PRCP (Prolylcarboxypeptidase), Equus caballus

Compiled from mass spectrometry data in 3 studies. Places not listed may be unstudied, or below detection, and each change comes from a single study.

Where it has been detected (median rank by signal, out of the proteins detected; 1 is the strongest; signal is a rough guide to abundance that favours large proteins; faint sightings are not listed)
right atrium  rank 1700 of 3000 (1 study)
myofibroblasts  rank 1900 of 3200 (1 study)
left ventricle  rank 1800 of 2700 (1 study)
left atrium  rank 2000 of 3100 (1 study)
superficial digital flexor tendon  rank 2600 of 4600 (1 study)
deep digital flexor tendon  rank 2600 of 3900 (1 study)